# Heterogeneous nuclear ribonucleoprotein U-like 2 (Hnrnpul2), Rattus norvegicus

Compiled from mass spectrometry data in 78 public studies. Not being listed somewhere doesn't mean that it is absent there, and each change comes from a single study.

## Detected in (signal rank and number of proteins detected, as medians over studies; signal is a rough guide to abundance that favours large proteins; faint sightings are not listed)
* R28 cells | rank 150 of 4200 (1 study)
* INS-1 cells | rank 230 of 5000 (1 study)
* neurointermediate lobe of pituitary | rank 290 of 7400 (2 studies, 260 to 320)
* bone marrow mesenchymal stromal cells | rank 440 of 7300 (1 study)
* INS-1E cells | rank 420 of 6300 (2 studies, 180 to 670)
* thymus | rank 360 of 3800 (1 study)
* visual cortex | rank 310 of 1900 (1 study)
* NR8383 cells | rank 560 of 6000 (1 study)
* primitive heart tube | rank 620 of 7100 (1 study)
* heart primordium | rank 620 of 7200 (1 study)
* lung | rank 670 of 7600 (2 studies, 530 to 810)
* nucleus accumbens | rank 670 of 5900 (2 studies, 570 to 780)
* astrocytes | rank 540 of 3700 (1 study)
* atrial cardiomyocytes | rank 670 of 4400 (1 study)
* PC12 cells | rank 660 of 3700 (2 studies, 380 to 940)
* cerebellum molecular layer | rank 810 of 5100 (1 study)
* medial prefrontal cortex | rank 910 of 4500 (1 study)
* glomerulus | rank 1100 of 6200 (1 study)
* biotube graft | rank 560 of 1600 (1 study)
* skeletal muscle | rank 840 of 3400 (1 study)
* testis | rank 970 of 4400 (2 studies, 600 to 1300)
* right atrium | rank 1100 of 5700 (1 study)
* cardiomyocyte-neuron co-culture | rank 740 of 2500 (1 study)
* oligodendrocyte precursor cells | rank 880 of 3400 (1 study)
* cortical neurons | rank 870 of 3300 (2 studies, 380 to 1400)
* left atrium | rank 1100 of 5600 (1 study)
* kidney | rank 1200 of 6200 (4 studies, 780 to 1500)
* medial amygdala | rank 1000 of 4500 (1 study)
* frontal cortex | rank 1200 of 5800 (2 studies, 490 to 1900)
* kidney tubules | rank 1200 of 5900 (1 study)
* cardiomyocytes | rank 1100 of 4700 (2 studies, 570 to 1600)
* hippocampus | rank 1100 of 4600 (8 studies, middle half 980 to 1200)
* spinal cord | rank 1400 of 6700 (2 studies, 1100 to 1600)
* colon | rank 710 of 1800 (1 study)
* RCS cells | rank 1000 of 3400 (1 study)
* trigeminal ganglion | rank 1300 of 4800 (1 study)
* cerebellar white matter | rank 1300 of 4900 (1 study)
* neocortex | rank 1100 of 3300 (1 study)
* skin | rank 530 of 780 (1 study)
* prostate | rank 1200 of 3900 (1 study)
* brain | rank 1200 of 3600 (4 studies, 750 to 1800)
* cerebral cortex | rank 1200 of 3900 (1 study)
* submandibular gland | rank 1300 of 4700 (1 study)
* right ventricle | rank 1500 of 5300 (1 study)
* ependymal cells | rank 710 of 1100 (1 study)
* heart left ventricle | rank 1200 of 3300 (4 studies, 840 to 1400)
* left ventricle | rank 1600 of 5400 (1 study)
* ovary | rank 1200 of 2400 (1 study)
* liver | rank 1400 of 3600 (8 studies, middle half 1100 to 1500)
* heart | rank 1900 of 4600 (5 studies, 970 to 2500)
* cochlea | rank 1300 of 2000 (1 study)
* cultured neuronal cells | rank 2500 of 6300 (1 study)
* spermatids | rank 2200 of 4200 (1 study)
* spermatocytes | rank 2500 of 4300 (1 study)
* Sertoli cells | rank 2600 of 4400 (1 study)

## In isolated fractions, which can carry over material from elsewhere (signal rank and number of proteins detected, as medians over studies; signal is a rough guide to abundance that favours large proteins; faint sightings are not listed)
* INS-1E cells, nucleus | rank 95 of 9300 (1 study)
* L6 myoblasts, membranes | rank 240 of 6200 (1 study)
* liver, microsomes | rank 480 of 5400 (1 study)
* cardiomyocytes, membranes and myofilaments | rank 260 of 1500 (1 study)
* INS-1E cells, membranes | rank 1000 of 9300 (1 study)
* hippocampus, synaptoneurosomes | rank 1100 of 3800 (1 study)
* frontal cortex, synaptosomes | rank 2000 of 6700 (1 study)

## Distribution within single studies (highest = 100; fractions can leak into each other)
* microvascular fragment spheroids 100, angiotumoroids 79, tumor cell spheroids 41
* fractions of INS-1E cells: nucleus 100, whole 8, membranes 5, cytoplasm 2

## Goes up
* angiotumoroid (tumor cells plus microvascular fragments) vs tumor cell spheroid [angiotumoroids of primary rat breast tumor cells co-cultured with adipose-derived microvascular fragments in low-attachment culture vs spheroids of primary rat breast tumor cells grown in low-attachment culture]: 1.9-fold (n=4)

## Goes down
* 7-day myotubes vs undifferentiated myoblasts [membrane-enriched fraction of rat L6 myoblast cell line differentiated into myotubes]: 1.4-fold (n=3)

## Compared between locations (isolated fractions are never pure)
* cytoplasm vs total lysate [Rattus norvegicus INS-1E cells]: 5.6-fold lower (n=3)
* membrane fraction vs total lysate [Rattus norvegicus INS-1E cells]: 2.1-fold lower (n=3)
* nucleus vs total lysate [Rattus norvegicus INS-1E cells]: 11-fold higher (n=3)
* left atrium vs left ventricle [heart tissue of rats]: 1.7-fold higher (n=3)

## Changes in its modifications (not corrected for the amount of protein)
* S226 phosphorylation (D4ABT8): myocardial hypertrophy and fibrosis model vs control [rat cardiac cells in an in vitro model of myocardial hypertrophy and fibrosis]: 1.9-fold higher (n=3)